At1g50140, P-loop containing nucleoside triphosphate hydrolases superfamily protein, Arabidopsis thaliana

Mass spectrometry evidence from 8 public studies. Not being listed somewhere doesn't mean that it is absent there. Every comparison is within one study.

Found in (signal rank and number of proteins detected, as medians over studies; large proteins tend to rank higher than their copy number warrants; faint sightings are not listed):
* seedling | #2500 of 4800 (2 studies, 2400 to 2700)
* whole plant | #5200 of 8500 (2 studies, 4000 to 6300)

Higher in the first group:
* pNHP1 line vs wild type — leaves of 28-day-old Arabidopsis thaliana plants — 1.6-fold (n=3)
* proUBQ10::sfGFP-MfnG (OMY-producing) vs wild type — shoots of 14-day-old Arabidopsis thaliana seedlings grown on MS Gelzan plates — 1.5-fold (n=3)

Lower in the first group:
* nitrogen starvation vs control with nitrogen — Arabidopsis thaliana Col-0 plants — 1.6-fold (n=4)

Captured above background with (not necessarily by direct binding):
* Turbo-FMT pull-down vs Turbo-YFP pull-down — streptavidin pull-downs of biotinylated proteins from Arabidopsis thaliana seedlings — quantified only in Turbo-FMT (n=3)

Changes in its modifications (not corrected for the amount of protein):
* K565 ubiquitination (K-ε-GG) (AT1G50140): dexamethasone (10 µM, 6 h, VND7 induction) vs mock, in VND7-VP16-GR line — 10-day-old Arabidopsis thaliana seedlings — 2.1-fold higher (n=4)